IFT27, Intraflagellar transport protein 27 homolog, Homo sapiens (entries 1 to 268 of 536)

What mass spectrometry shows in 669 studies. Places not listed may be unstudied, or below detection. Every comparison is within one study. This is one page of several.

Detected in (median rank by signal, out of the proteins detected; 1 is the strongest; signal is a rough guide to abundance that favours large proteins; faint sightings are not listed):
nasal epithelium ALI culture  #500 of 4300 (1 study)
nasal epithelium ALI culture (Homo sapiens with Severe acute respiratory syndrome coronavirus 2)  #550 of 4300 (1 study)
bronchoalveolar lavage fluid  #600 of 4600 (1 study)
cardiac organoids  #740 of 6600 (1 study)
air-liquid interface bronchial epithelial cultures (Homo sapiens with Rhinovirus C)  #500 of 1900 (1 study)
differentiated neurons  #690 of 3200 (1 study)
mammary xenograft tumor (Homo sapiens with Mus musculus)  #1100 of 8100 (1 study)
H441 cells  #1200 of 7700 (2 studies, 1000 to 1300)
double-positive cells  #1300 of 5800 (1 study)
MDA-MB-415 cells  #1100 of 4000 (1 study)
teratoma  #1000 of 3400 (1 study)
iPSC-derived dopaminergic neurons  #1700 of 8800 (1 study)
OE19 cells  #1100 of 3200 (1 study)
semen  #830 of 1800 (1 study)
lung airway cells  #760 of 1500 (1 study)
articular chondrocytes  #1700 of 7200 (1 study)
H1299 cells  #1700 of 7300 (3 studies, 1200 to 2900)
RERF-LC-KJ cells  #1100 of 3300 (1 study)
stem cell-derived islets  #1400 of 4700 (1 study)
neurons  #1500 of 5800 (1 study)
IMR-90 cells  #1800 of 7500 (1 study)
telencephalic organoids  #1600 of 5900 (1 study)
HCC1937 cells  #1300 of 4100 (1 study)
LNCaP AI cells  #1700 of 6700 (1 study)
induced neurons  #1600 of 5900 (5 studies, 1100 to 2900)
LNCaP cells  #1700 of 6300 (5 studies, 1100 to 2100)
small airway  #1100 of 2600 (1 study)
HFFF-TERT fibroblasts (Homo sapiens with Human betaherpesvirus 5)  #1800 of 7000 (2 studies, 1700 to 1900)
prostate  #1500 of 4700 (2 studies, 1100 to 1900)
iPSC-derived midbrain dopaminergic neurons  #1800 of 6800 (2 studies, 1100 to 2500)
lentoid bodies  #2000 of 8700 (1 study)
lymphoma cell lines  #2100 of 9100 (1 study)
HMy2.C1R cells  #1900 of 7700 (1 study)
NCI-H660 cells  #2200 of 9500 (1 study)
OV81.2 cells  #1900 of 7200 (1 study)
cerebral organoids  #1800 of 6100 (7 studies, 780 to 3200)
iPSC-derived midbrain progenitor cells  #1900 of 6700 (1 study)
hepatic progenitor cells  #1300 of 3400 (1 study)
Kasumi-1 cells  #1300 of 3000 (1 study)
blastocyst  #1800 of 5800 (1 study)
COR-L24 cells  #2200 of 8500 (1 study)
Caki-2 cells  #1400 of 3300 (1 study)
neural progenitor cells  #2100 of 7300 (3 studies, 1300 to 2400)
Panc-1 cells  #1900 of 6200 (6 studies, 1100 to 2500)
honeycomb cyst airway  #1400 of 3500 (1 study)
prostate cancer cells  #2400 of 9600 (1 study)
HFFF2 cells  #2000 of 6700 (1 study)
Flp-In 293 cells  #2100 of 7700 (1 study)
prostate cancer organoids  #2100 of 7100 (1 study)
vertebra bone marrow  #1800 of 5400 (1 study)
brainstem organoids  #1400 of 3000 (1 study)
HFFF2 cells (Homo sapiens with Human betaherpesvirus 5)  #2100 of 6800 (1 study)
medulloblastoma tumor  #2300 of 8300 (1 study)
HEK293T cells  #1900 of 5500 (42 studies, middle half 1500 to 2300)
MV4-11 cells  #2100 of 6700 (5 studies, 1900 to 3500)
Panc 10.05 cells  #1900 of 5500 (1 study)
cholangiocytes  #2300 of 7500 (1 study)
iPSC-derived retinal pigment epithelium  #2300 of 7600 (1 study)
sperm  #1700 of 4000 (7 studies, 1100 to 2100)
tear fluid  #1500 of 3100 (3 studies, 940 to 1800)
neural stem cells  #2400 of 8400 (2 studies, 1700 to 3200)
medulloblastoma  #2400 of 7700 (2 studies, 2200 to 2500)
skin fibroblasts  #1900 of 5100 (4 studies, 1200 to 2800)
NCI-H2030 cells  #2000 of 5600 (2 studies, 1800 to 2300)
QBI-293 cells  #2300 of 7000 (1 study)
induced pluripotent stem cells  #2400 of 7800 (13 studies, middle half 2300 to 2900)
A549-hACE2 cells  #2200 of 6700 (1 study)
blood outgrowth endothelial cells  #2500 of 8300 (1 study)
PC-3 cells  #2300 of 6600 (8 studies, middle half 1900 to 3400)
SK-N-SH cells (Homo sapiens with Severe acute respiratory syndrome coronavirus 2)  #1900 of 4600 (1 study)
SK-N-BE(2) cells  #2200 of 6600 (2 studies, 1500 to 3000)
stem cell-derived cerebral organoids  #2100 of 5600 (1 study)
SH-SY5Y cells  #2400 of 7500 (12 studies, middle half 2100 to 3000)
A549-hACE2 cells (Homo sapiens with Severe acute respiratory syndrome coronavirus 2)  #2300 of 6700 (1 study)
choroid plexus organoids  #2200 of 6300 (1 study)
iPSC-derived neurons  #2300 of 6800 (6 studies, 1500 to 2800)
BT-474 cells  #2200 of 5800 (4 studies, 1900 to 2800)
HEK293A cells  #1900 of 4400 (1 study)
A549 cells (Homo sapiens with Influenza A virus)  #2400 of 7100 (4 studies, 1800 to 4800)
exocrine pancreas  #2300 of 6700 (1 study)
Calu-3 cells (Homo sapiens with Severe acute respiratory syndrome coronavirus 2)  #2500 of 7500 (2 studies, 2300 to 2700)
CD8+ T cells  #1500 of 2900 (1 study)
lung adenocarcinoma cells  #2400 of 7100 (2 studies)
Jurkat cells  #2300 of 6500 (15 studies, middle half 1800 to 3100)
BT40 cells  #2000 of 4600 (1 study)
fibroblasts (Homo sapiens with human cytomegalovirus)  #2400 of 6600 (1 study)
hESC-derived organoids  #2500 of 7200 (1 study)
epidermis of skin equivalent  #1800 of 3700 (1 study)
glioblastoma cells  #2400 of 6800 (4 studies, 2000 to 3800)
aortic smooth muscle cells  #2100 of 5300 (1 study)
liver endothelial cells  #2700 of 8400 (1 study)
AC16 cells (Homo sapiens with Severe acute respiratory syndrome coronavirus 2)  #2000 of 4400 (1 study)
HFFF-TERT fibroblasts  #2500 of 6900 (2 studies, 1800 to 3100)
HEK293 cells  #2500 of 6700 (36 studies, middle half 1800 to 2600)
A549 cells (Homo sapiens with Severe acute respiratory syndrome coronavirus 2)  #2000 of 4500 (3 studies, 960 to 2200)
22Rv1 cells  #2200 of 5600 (6 studies, 1100 to 3800)
SNU-C5 cells (Homo sapiens with Escherichia coli)  #2900 of 9100 (1 study)
A-498 cells  #2200 of 5300 (2 studies, 1800 to 2600)
embryonic stem cells  #2600 of 7200 (5 studies, 1400 to 3400)
A549 cells (Homo sapiens with Simian adenovirus Y25 with Severe acute respiratory syndrome coronavirus 2)  #2400 of 6400 (1 study)
MCF7-TR cells  #1700 of 3100 (1 study)
testis  #2300 of 5700 (1 study)
PANC-1 and stellate cell co-culture  #1400 of 2200 (1 study)
vertebra  #2300 of 5700 (1 study)
pancreatic islets  #2300 of 5800 (2 studies, 1700 to 3000)
iPSC-derived neural cells  #2800 of 8300 (1 study)
NCI-H1975 cells  #2700 of 7900 (1 study)
U-87 MG cells  #2700 of 7900 (2 studies, 1800 to 3600)
DKFZ-BT40 cells  #2300 of 5600 (1 study)
tumor  #2400 of 6200 (1 study)
2-cell embryo  #2400 of 6100 (1 study)
hepatocyte-like cells  #1800 of 3300 (1 study)
Ewing sarcoma xenograft tumors (Homo sapiens with Mus musculus)  #2300 of 5600 (1 study)
brain organoids (Homo sapiens with Oropouche virus)  #2200 of 5200 (1 study)
Huh7 xenograft tumor (Homo sapiens with Mus musculus)  #2100 of 4400 (1 study)
prostate tumor orthograft (Homo sapiens with Mus musculus)  #1700 of 3000 (1 study)
LPS141 cells  #2500 of 6600 (1 study)
skin tumor  #2500 of 6500 (1 study)
pericytes (Homo sapiens with Severe acute respiratory syndrome coronavirus 2)  #2500 of 6500 (1 study)
cardiac endothelial cells  #2900 of 8400 (1 study)
iPSC-derived astrocytes (Homo sapiens with JC polyomavirus)  #2700 of 7600 (1 study)
lung endothelial cells  #2900 of 8500 (1 study)
pelvis bone marrow  #2300 of 5500 (1 study)
pancreatic cancer cell lines  #1900 of 3500 (1 study)
pericytes (Homo sapiens with Human immunodeficiency virus 1 with Severe acute respiratory syndrome coronavirus 2)  #2600 of 6500 (1 study)
mobilized peripheral blood CD34+ cells  #2900 of 8300 (1 study)
aortic endothelial cells  #2900 of 8600 (1 study)
HEK293 Flp-In cells  #2900 of 8400 (1 study)
endothelial colony forming cells  #2900 of 8300 (1 study)
HFFF-TERT fibroblasts (Homo sapiens with Vaccinia virus)  #2600 of 6900 (2 studies, 2000 to 3300)
T47D cells  #2300 of 5200 (6 studies, 1500 to 2900)
leukemic stem/progenitor cells  #2800 of 7800 (1 study)
SW1990 cells  #2700 of 7000 (1 study)
mammary epithelial and breast cancer cell lines  #2100 of 4300 (1 study)
MRC-5 cells (Homo sapiens with Simian adenovirus Y25 with Severe acute respiratory syndrome coronavirus 2)  #2500 of 5900 (1 study)
HUVEC  #2800 of 7500 (4 studies, 2500 to 3200)
iPSC-derived cortical neurons  #2400 of 5500 (2 studies, 1900 to 2900)
DU145 cells  #2500 of 6200 (2 studies, 2300 to 2800)
iPSC-derived podocytes  #1900 of 3400 (1 study)
iPSC-derived macrophages  #2300 of 5300 (3 studies, 1900 to 2400)
EBC-1 cells  #2300 of 5000 (2 studies, 670 to 3900)
kidney organoids  #2000 of 3800 (2 studies, 1600 to 2400)
THP-1 macrophages (Homo sapiens with Vaccinia virus)  #2800 of 7200 (1 study)
neuroepithelial stem cells  #1900 of 3200 (1 study)
SNU-C5 cells  #2900 of 8000 (1 study)
LS174T cells  #2500 of 6000 (1 study)
keratinocytes  #2300 of 4900 (1 study)
iPSC-derived cardiomyocyte differentiation culture  #2200 of 4400 (1 study)
retinal pigment epithelium  #2800 of 7100 (1 study)
iPSC-derived cardiac cells  #2700 of 6800 (1 study)
MRC-5 cells  #2600 of 5900 (1 study)
kidney endothelial cells  #3100 of 8500 (1 study)
WM239A cells  #2800 of 7200 (1 study)
sputum  #1700 of 2600 (1 study)
Expi293F cells  #1900 of 3400 (1 study)
brain endothelial cells  #3100 of 8500 (1 study)
iPSC-derived neuronal cells  #2900 of 7600 (1 study)
MCF-7 cells  #2700 of 6400 (19 studies, middle half 2500 to 3300)
iPSC-derived microglia  #2700 of 6500 (3 studies, 2100 to 3800)
A549 cells  #2700 of 6500 (23 studies, middle half 2100 to 3000)
coronary artery smooth muscle cells  #2100 of 4000 (1 study)
HK-2 cells (Homo sapiens with Severe acute respiratory syndrome coronavirus 2)  #2200 of 4300 (1 study)
pancreatic cancer cells  #2900 of 7000 (2 studies, 2700 to 3000)
HAP1 cells  #2900 of 7100 (7 studies, 1900 to 4300)
DKFZ-BT66 cells  #2600 of 5700 (1 study)
cultured adipocytes  #2700 of 6000 (1 study)
SiHa cells (Homo sapiens with Human papillomavirus type 16)  #2200 of 3900 (1 study)
HaCaT cells (Homo sapiens with Human alphaherpesvirus 1)  #2600 of 5800 (1 study)
mesangial cells  #2900 of 6800 (1 study)
NCI-H23 cells  #2600 of 5400 (2 studies, 1200 to 3900)
neutrophils  #1900 of 2900 (3 studies, 1700 to 2400)
DAOY cells  #2700 of 5900 (2 studies, 1600 to 3800)
cortical organoids  #2600 of 5500 (2 studies, 2200 to 3000)
H4 neuroglioma cells  #2100 of 3500 (1 study)
OCI cells  #1900 of 2900 (1 study)
ABC-1 cells  #2000 of 3300 (1 study)
prefrontal cortex  #3300 of 8500 (1 study)
nasal mucosa  #2200 of 4000 (1 study)
hTERT RPE-1 cells  #3000 of 7100 (3 studies, 2000 to 3800)
H9 embryonic stem cells  #2400 of 4600 (1 study)
AMO-1 cells  #1800 of 2600 (1 study)
NT2-D1 cells  #2500 of 4800 (1 study)
germinal vesicle oocytes  #2800 of 6000 (1 study)
pericytes  #2900 of 6500 (1 study)
gingival fibroblasts (Homo sapiens with Human alphaherpesvirus 1)  #2600 of 5200 (1 study)
OCI-Ly1 cells  #3200 of 7900 (1 study)
synovial membrane  #3000 of 7000 (1 study)
iPSC-derived cardiomyocytes  #2900 of 6400 (4 studies, 2400 to 3100)
diffuse intrinsic pontine glioma cells  #2200 of 3800 (1 study)
MFM223 and MDA-MB-231 cells  #3000 of 6900 (1 study)
ChiPS4 cells  #2300 of 3900 (1 study)
cartilage chondrocytes  #2000 of 3100 (1 study)
A431/CCKBR cells  #2200 of 3500 (1 study)
embryoid bodies  #3200 of 7200 (1 study)
MDA-MB-468 cells  #3000 of 6700 (3 studies, 2500 to 4500)
iPS cells  #2400 of 4300 (3 studies, 2200 to 2600)
lung  #3200 of 7300 (4 studies, 1900 to 3800)
lung tumor  #3000 of 6600 (3 studies, 2400 to 3800)
293T cells  #2700 of 5400 (2 studies, 1900 to 3600)
cancer-associated fibroblasts  #3100 of 6700 (2 studies, 2200 to 3900)
neuroblastoma cells  #2300 of 3800 (1 study)
LS180 cells  #3900 of 11000 (1 study)
primary hepatocytes  #2800 of 5400 (2 studies, 2500 to 3000)
granulosa cells  #2800 of 5700 (1 study)
SK-N-BE(2)-C cells  #2600 of 4700 (1 study)
HPAC cells  #2900 of 6100 (1 study)
synovial fibroblasts  #2900 of 6000 (1 study)
cardiac microtissue  #2200 of 3300 (1 study)
dental pulp stem cells  #2500 of 4400 (1 study)
kidney cortex  #3000 of 6200 (1 study)
SK-BR-3 cells  #2800 of 5700 (2 studies, 2400 to 3300)
colon cancer cells  #3000 of 6100 (1 study)
brain microvascular endothelial cells  #2700 of 5100 (4 studies, 2600 to 3200)
pluripotent stem cell-derived neurons  #2400 of 4100 (1 study)
Purkinje cells  #2200 of 3400 (1 study)
MD55A3 cells  #3300 of 7700 (1 study)
SUP-T1 cells  #2100 of 3100 (1 study)
bronchial epithelial cells  #2300 of 3700 (1 study)
BeWo b30 cells  #2400 of 4000 (1 study)
HCT116 cells  #3100 of 6700 (17 studies, middle half 2600 to 4000)
adrenal gland  #3200 of 6900 (2 studies, 3100 to 3300)
BJ-5ta cells  #3100 of 6400 (1 study)
AML cells  #2900 of 5700 (3 studies, 2500 to 3900)
pancreas  #3000 of 6200 (3 studies, 1300 to 3900)
HEK293T cells (Homo sapiens with Severe acute respiratory syndrome coronavirus 2)  #2800 of 5200 (1 study)
OPM-2 cells  #3500 of 8100 (1 study)
MOLT-4 cells  #2900 of 5600 (2 studies, 2800 to 3000)
NB1 cells  #3500 of 8300 (2 studies, 3300 to 3800)
iPSC-derived endothelial cells  #3200 of 6700 (1 study)
HMC3 cells  #3500 of 8100 (2 studies, 1600 to 5400)
differentiated neural progenitor cells  #3000 of 5900 (1 study)
cervical squamous cell carcinoma cells  #3100 of 6300 (1 study)
A2780 cells  #3400 of 7600 (2 studies, 2600 to 4200)
pancreatic tumor  #3600 of 8200 (2 studies, 3400 to 3700)
U2OS cells  #3200 of 6700 (11 studies, middle half 2600 to 3500)
dermal fibroblasts  #3000 of 5700 (6 studies, 2200 to 3800)
451Lu cells  #2500 of 4000 (1 study)
U1 cells (Homo sapiens with Human immunodeficiency virus 1)  #3200 of 6400 (1 study)
T-REx-293 cells  #3300 of 7100 (2 studies, 3000 to 3600)
iPSC-derived myoblasts  #3000 of 5700 (1 study)
bone marrow plasma cells  #3000 of 5900 (1 study)
PSN1 cells  #3700 of 8900 (1 study)
midbrain organoids  #3100 of 6300 (1 study)
OCI-AML3 cells  #2700 of 4500 (2 studies, 1700 to 3600)
lung microvascular endothelial cells  #2700 of 4600 (1 study)
hippocampus  #2800 of 4800 (1 study)
blood platelets  #2600 of 4100 (1 study)
DLD-1 cells  #3800 of 8900 (3 studies, 2800 to 4200)
SK-N-BE(2) cells (Homo sapiens with Human alphaherpesvirus 3)  #3000 of 5600 (1 study)
temporal cortex  #2800 of 4800 (2 studies, 2500 to 3100)
A549 cells (Homo sapiens with Influenza B virus)  #2900 of 5300 (1 study)
blood neutrophils  #2600 of 4100 (3 studies, 2300 to 3500)
Tig120 fibroblasts  #2400 of 3500 (1 study)
umbilical vein endothelial cells  #3100 of 5900 (3 studies, 2600 to 3400)
iPSC-derived astrocytes  #3300 of 6800 (4 studies, 1900 to 3900)
GSC456 glioblastoma stem cells  #3400 of 7000 (1 study)
bone marrow mesenchymal stem cells  #3400 of 7100 (1 study)
breast tumor  #2800 of 4900 (3 studies, 2800 to 3700)
coronary artery endothelial cells  #2800 of 4800 (2 studies, 2600 to 3000)
OVCAR-3 cells  #3800 of 8700 (2 studies, 2800 to 4900)
293T cells (Homo sapiens with Severe acute respiratory syndrome coronavirus 2)  #3600 of 7600 (1 study)
high-grade glioma  #2800 of 4600 (1 study)
trophectoderm-like cells  #3800 of 8600 (1 study)
kidney tubulointerstitium  #3400 of 6800 (1 study)
THP-1 macrophages  #3100 of 5500 (4 studies, 2500 to 3600)
ARPE-19 cells  #3300 of 6600 (2 studies, 2100 to 4600)
SKM-1 cells  #3200 of 6000 (1 study)
GAMG cells  #3400 of 7000 (2 studies, 3300 to 3600)